**Cleavage and polyadenylation specific factor 7 (CPSF7), Sus scrofa [F1RKQ8]**

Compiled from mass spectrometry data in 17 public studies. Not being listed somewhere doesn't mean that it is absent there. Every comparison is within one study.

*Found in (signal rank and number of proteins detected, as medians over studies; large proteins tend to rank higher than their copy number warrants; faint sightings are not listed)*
breast: #590 of 2200 (1 study)
pituitary gland: #1100 of 6400 (1 study)
pancreatic ductal organoids: #1600 of 8300 (1 study)
granulosa cells: #1100 of 3700 (2 studies, 850 to 1400)
peripheral blood mononuclear cells: #990 of 2800 (1 study)
pancreas: #1600 of 6500 (2 studies, 1500 to 1800)
endometrium: #1700 of 5100 (1 study)
lung: #2100 of 4600 (1 study)
liver: #2300 of 5600 (1 study)
lung: #2500 of 6100 (1 study)
anterior pituitary cells: #2600 of 6400 (1 study)
airway leukocytes: #1600 of 2400 (1 study)
left ventricle: #2500 of 5000 (1 study)
left atrium: #2600 of 5200 (1 study)
right atrium: #2700 of 5200 (1 study)
right ventricle: #2800 of 5000 (1 study)
longissimus dorsi muscle: #3500 of 5100 (1 study)

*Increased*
Duchenne muscular dystrophy model (DMD exon 52 deletion) vs wild type [skeletal muscle (tibialis cranialis) of 3.5-month-old pigs]: quantified only in DMD (n=3)